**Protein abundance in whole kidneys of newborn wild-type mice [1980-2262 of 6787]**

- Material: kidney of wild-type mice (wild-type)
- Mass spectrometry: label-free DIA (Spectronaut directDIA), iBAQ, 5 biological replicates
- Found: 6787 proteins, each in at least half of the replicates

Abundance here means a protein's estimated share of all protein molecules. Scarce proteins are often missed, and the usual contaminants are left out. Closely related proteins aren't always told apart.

Gene name	Protein id	Share (ppm)
Nit1	Q8VDK1	48
Rbm22	Q8BHS3	48
Thyn1	Q91YJ3	48
Edc4	G5E896	48
Tsr2	H7BWY8	48
Prmt5	A0A0R4J049	48
Sec23ip	G3X928	48
Niban1	Q3UW53	48
Itih3	Q61704	48
Nsmce3	Q9CPR8	48
Gtf2f2	Q8R0A0	48
Prkaca	P05132	48
Swap70	Q6A028	48
Mfap4	Q9D1H9	47
Lmcd1	Q8VEE1	47
Nat10	Q8K224	47
Thoc1	Q8R3N6	47
Ero1a	Q8R180	47
Prpf38a	Q4FK66	47
Atxn7l3b	Q3UD01	47
Irf2bp2	E9Q1P8	47
Tmem165	P52875	47
Plgrkt	Q9D3P8	47
Meak7	Q8K0P3	47
Ckmt1	P30275	47
Mcam	Q8R2Y2	47
Dnajc11	Q5U458	47
Palm	Q9Z0P4	47
Mcrip1	Q3UGS4	47
Chmp3	Q9CQ10	47
Cbx1	P83917	47
Smarcb1	Q9Z0H3	47
Mrpl39	Q9JKF7	47
Mrpl22	Q8BU88	47
Ca3	P16015	46
Timm21	Q8CCM6	46
Lsp1	A2A6J4	46
Rogdi	Q3TDK6	46
Tomm22	Q9CPQ3	46
Nanp	Q9CPT3	46
Mad2l1	Q9Z1B5	46
Mmgt1	Q8K273	46
Mrpl43	Q5RL20	46
Usp10	P52479	46
Eif3m	Q99JX4	46
Cdc42bpb	Q7TT50	46
Swi5	A0A0A0MQ99	46
Mrps31	Q61733	46
Fxn	O35943	46
Ttc38	A3KMP2	46
Nes	Q6P5H2	46
Stub1	Q9WUD1	46
Slc25a24	Q8BMD8	46
Dut	Q9CQ43	46
Enoph1	Q8BGB7	46
Yif1b	Q9CX30	46
Dnajb1	Q9QYJ3	46
Cltrn	Q9ESG4	46
Mak16	Q8BGS0	46
Eef1akmt2	Q9D853	46
Epcam	Q99JW5	46
Clca3a1	Q9QX15	46
Eif2b1	Q99LC8	46
Rab34	Q0PD20	46
Arhgap18	Q8K0Q5	45
Lgals3bp	Q07797	45
Tmed1	Q3V009	45
Purb	O35295	45
Rpp30	O88796	45
Dync1li2	Q6PDL0	45
Myadm	O35682	45
Cul2	Q9D4H8	45
Ppil3	Q9D6L8	45
Clec11a	O88200	45
Hsdl2	Q2TPA8	45
Prp4k	Q61136	45
Pcid2	Q8BFV2	45
Rap1gds1	E9Q912	45
Epn1	Q80VP1	45
Nck1	Q99M51	45
Cpsf2	O35218	45
Cyp20a1	Q8BKE6	45
Txnl4a	P83877	45
Plod1	Q9R0E2	44
Eml2	Q7TNG5	44
Uba3	Q8C878	44
Chmp1b2	Q9CQD4	44
Mrps27	Q8BK72	44
Tbc1d17	Q8BYH7	44
Arl2	Q9D0J4	44
Hddc2	Q3SXD3	44
Tbcc	A0A0R4J0M1	44
Faf1	P54731	44
Ptgs1	P22437	44
Cdipt	Q8VDP6	44
Nucks1	Q80XU3	44
Gclc	P97494	44
Ccdc93	Q7TQK5	44
Mrpl37	Q921S7	43
Cdc16	Q8R349	43
Esyt2	Q3TZZ7	43
Pdk3	Q922H2	43
Rabggta	Q9JHK4	43
Eed	A0A5F8MPX8	43
Ermp1	Q3UVK0	43
Polr1c	P52432	43
Rtn3	Q9ES97	43
Tial1	Q921W2	43
Osgep	A0A0R4J1Y3	43
Phyh	O35386	43
Afdn	E9Q852	43
Hsbp1	Q9CQZ1	43
Arhgef1	E9PUF7	43
Crlf3	Q9Z2L7	43
Gmppb	Q8BTZ7	43
Tyms	P07607	43
Pus10	Q9D3U0	43
Fam50a	Q9WV03	43
Xpo5	Q924C1	43
Ranbp2	Q9ERU9	43
Pelo	Q80X73	43
Cpne3	Q8BT60	43
Erlec1	Q8VEH8	43
Irgq	Q8VIM9	43
Slc22a19	Q8VCA0	43
Rab4b	Q91ZR1	43
Lancl1	O89112	43
Lmf2	Q8C3X8	43
Pum2	Q3UR91	43
Vps4a	Q8VEJ9	43
Frem2	Q6NVD0	43
Pgpep1	Q9ESW8	43
Spin1	Q61142	42
Vac14	Q80WQ2	42
Prorsd1	Q9D820	42
Stag1	Q9D3E6	42
Cryab	P23927	42
Snapin	Q9Z266	42
Lbh	Q9CX60	42
Rras2	P62071	42
Rbm7	Q9CQT2	42
Hars2	Q99KK9	42
Rps19bp1	Q8C6B9	42
Dmtn	Q9WV69	42
Scrib	Q80U72	42
Twf2	Q9Z0P5	42
Coq5	Q9CXI0	42
Smpd2	O70572	42
Ptgis	O35074	42
Pus7	Q91VU7	42
Gadd45gip1	Q9CR59	42
Arhgef16	Q3U5C8	42
Creld2	Q9CYA0	42
Sdhc	Q9CZB0	42
Anapc1	P53995	42
Ctbs	Q8R242	42
Ube2o	Q6ZPJ3	42
Mia2	H3BKH2	42
Sdr39u1	Q5M8N4	42
Cnot1	Q6ZQ08	42
Endog	O08600	41
Rnf20	Q5DTM8	41
Pgam5	Q8BX10	41
Fam151a	Q8QZW3	41
Myo18a	Q9JMH9	41
Haao	Q78JT3	41
Pdlim3	O70209	41
Gca	Q8VC88	41
Gtpbp4	Q99ME9	41
Ppp2r2d	Q925E7	41
Poglut1	Q8BYB9	41
Marcksl1	P28667	41
Bcl2	P10417	41
Fdx2	Q9CPW2	41
Slx9	P58468	41
Nelfa	Q8BG30	41
Plscr3	Q9JIZ9	41
Mtfr1l	Q9CWE0	41
Mrpl41	Q9CQN7	41
Baiap2	Q8BKX1	41
Sel1l	Q9Z2G6	41
Sntb2	Q61235	41
Sf3b5	Q923D4	41
Ddx28	Q9CWT6	41
Tmem9	Q9CR23	41
Serpinb1a	Q9D154	41
Ccny	Q8BGU5	41
Sh3bp1	P55194	41
Gcnt1	Q09324	41
Fnbp1l	E9PUK3	41
Gh1	P06880	40
Pip4k2c	Q91XU3	40
Tor1aip2	Q8BYU6	40
Prkab1	Q9R078	40
Cab39	Q06138	40
Ugt2b37	Q8VCN3	40
Rmdn3	Q3UJU9	40
Heatr3	Q8BQM4	40
Fkbp8	O35465	40
Arg2	O08691	40
Ngdn	Q9DB96	40
Gstt3	Q99L20	40
Smarcd2	Q99JR8	40
Cpped1	Q8BFS6	40
Ccdc22	Q9JIG7	40
Dnttip2	Q8R2M2	40
Klc4	Q9DBS5	40
Pola2	P33611	40
Bles03	Q8VD62	40
Aadac	Q99PG0	40
Stx4	P70452	40
Cyba	Q61462	40
Erlin1	Q91X78	40
Ctnnbl1	Q9CWL8	40
Thumpd1	Q99J36	39
Mcu	Q3UMR5	39
Ythdf3	Q8BYK6	39
Rap2b	P61226	39
Unc119b	Q8C4B4	39
Cryzl1	Q921W4	39
Flot1	O08917	39
Aida	Q8C4Q6	39
Letm1	Q9Z2I0	39
Akr1b7	P21300	39
Arid1a	E9QAQ7	39
Ptcd3	Q14C51	39
Ppp4c	P97470	39
Ace2	Q8R0I0	39
Smc4	Q8CG47	39
Aoc3	O70423	39
Ttc36	Q8VBW8	39
Akap8	Q9DBR0	39
Rragc	Q99K70	39
Snx7	F8WI30	39
Nop16	Q9CPT5	39
Arih2	Q9Z1K6	39
Slc25a15	Q9WVD5	39
Ppp6c	Q9CQR6	39
Rdh13	Q8CEE7	39
Trip10	Q8CJ53	39
Gtf3c5	Q8R2T8	39
Cks2	P56390	39
Aldh5a1	Q8BWF0	39
Slc16a1	P53986	39
Col9a1	G3X995	38
Rcsd1	Q3UZA1	38
Nup210	Q9QY81	38
Top2a	Q01320	38
Cdk2ap1	O35207	38
Aldh1b1	Q9CZS1	38
Vill	G5E8C6	38
Irf2bp1	Q8R3Y8	38
Cltb	Q6IRU5	38
Serpina6	Q06770	38
Kti12	Q9D1R2	38
Pbld2	Q9CXN7	38
Afg3l2	Q8JZQ2	38
Abhd12	Q99LR1	38
Ndufv3	Q3U422	38
Crcp	O35427	38
Trip12	G5E870	38
Mocs2	F6ZGI7	38
Pml	Q60953	38
Ube2g1	P62254	38
Sar1b	Q9CQC9	38
Tgfb1i1	Q62219	38
Utp3	Q9JI13	38
Itm2b	O89051	37
Ccdc47	Q9D024	37
Sh3kbp1	Q8R550	37
Actbl2	Q8BFZ3	37
Ndufc2	Q9CQ54	37
Ube2j1	Q9JJZ4	37
Rap1a	P62835	37
Erap1	Q9EQH2	37
Sars2	Q9JJL8	37
Natd1	Q9DBW3	37
Stfa3	P35173	37
Alg2	Q9DBE8	37
Pnpo	Q91XF0	37
Pon2	Q62086	37
Rai14	Q9EP71	37
Cyp2d26	A0A0R4IZY2	37